# Mus musculus Slfn2, Schlafen family member 2

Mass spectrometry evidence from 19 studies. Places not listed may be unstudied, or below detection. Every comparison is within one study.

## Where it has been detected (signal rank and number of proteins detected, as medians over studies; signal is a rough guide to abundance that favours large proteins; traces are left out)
* T-cell blasts	#1200 of 4100 (1 study)
* lung neutrophils	#2500 of 4200 (1 study)
* CD4+ T cells	#3400 of 7400 (2 studies, 2400 to 4400)
* bone marrow-derived macrophages	#3500 of 6200 (3 studies, 2800 to 4000)
* Th2 cells	#4200 of 7200 (1 study)
* B cells	#4500 of 7200 (2 studies, 4200 to 4800)
* ML-1 cells	#4600 of 7100 (1 study)
* spinal cord macrophages	#5800 of 8400 (1 study)

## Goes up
* primary B cells from mouse lymph nodes | activated vs naive | 10x (n=3)
* CD19+ B cells sorted from lymph nodes of adult C57BL/6 mice | LPS and IL-4 (24 h) vs naive | 6.8x (n=3)
* B cells purified from lymph nodes of adult C57BL/6 mice | anti-CD40 (40 h) vs naive | 2.5x (n=3)
* B cells purified from lymph nodes of adult C57BL/6 mice | anti-CD40 + IL-4 (40 h) vs naive | 2.5x (n=3)
* B cells purified from lymph nodes of adult C57BL/6 mice | anti-IgM (40 h) vs naive | 6.4x (n=3)
* B cells purified from lymph nodes of adult C57BL/6 mice | anti-IgM + anti-CD40 (40 h) vs naive | 7.8x (n=3); this study has 2 more such comparisons
* FACS-sorted blood progenitor cells from mice | GATA-2 -77 enhancer mutant vs wild type | 1.7x (n=3)
* cytoplasmic fraction of bone marrow cells from INR leukemic mice co-cultured with bone marrow endothelial cells | Compound 27 Elovl1 inhibitor (5 days) vs vehicle | 3.1x (n=3)
* membrane fraction of bone marrow cells from INR leukemic mice co-cultured with bone marrow endothelial cells | Compound 27 Elovl1 inhibitor (7 days) vs vehicle | 2x (n=3)
* bone marrow-derived macrophages differentiated in vitro with M-CSF from C57BL/6J mice | LPS (10 ng/ml, 24 h) vs untreated | 2.5x (n=4)
* primary CD4+ T cells from mice transduced with an empty vector | CD3/CD28 activation for 24 h vs non-stimulated, empty vector | 2.6x (n=4)
* primary CD4+ T cells from mice transduced with an empty vector | CD3/CD28 activation for 48 h vs non-stimulated, empty vector | 1.6x (n=4)
* CD8+ T cells from wild-type mice | CD3/CD28 stimulation for 48 h vs not stimulated, Foxk1 knockout | 6.1x (n=4)
* immortalized adult-derived mouse microglial (IMG) cells | LPS (24 h) vs untreated, in wild type cells | 3.8x (n=3)
* immortalized adult-derived mouse microglial (IMG) cells | LPS (24 h) vs untreated, in Kdm5b knockout cells | 3.6x (n=3)
* macrophages differentiated in culture from mouse Hoxb8 progenitors with M-CSF | LPS (100 ng/ml, 24 h) vs untrained | 6x (n=4)
* macrophages differentiated in culture from mouse Hoxb8 progenitors with M-CSF | poly(I:C) (10 µg/ml, 24 h) vs untrained | 3.5x (n=4)
* naive CD4+ T cells purified from spleens of mice | 24 h activation with anti-CD3/CD28 vs resting, young mice | quantified only in young activated (n=3)
* RAW264.7-Dox-Cas9 mouse macrophage cells with Cas9 induced by doxycycline | LPS vs untreated, in ROSA control knockout cells | 3x (n=3)

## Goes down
* primary B cells from mouse lymph nodes | MYCi361 vs untreated, both activated | 2.5x (n=3)
* splenic CD23+ B cells from mice, purified and stimulated in vitro | TLR9 ligand added vs none, in wild-type B cells stimulated with anti-IgM and anti-CD40 | 1.7x (n=4)
* splenic CD23+ B cells from mice, purified and stimulated in vitro | TLR9 ligand added vs none, in Rock1 knockout B cells stimulated with anti-IgM and anti-CD40 | 1.6x (n=4)
* splenic B cells from adult C57BL/6J mice | fluvastatin pre-treatment vs none, both LPS + IL-4 in cholesterol-free medium | 1.7x (n=4)

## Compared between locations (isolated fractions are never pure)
* Mus musculus T-cell blasts | exosomes vs parental cell lysate | 13x lower (n=3)
* Mus musculus T-cell blasts | TIS vs parental cell lysate | 13x lower (n=3)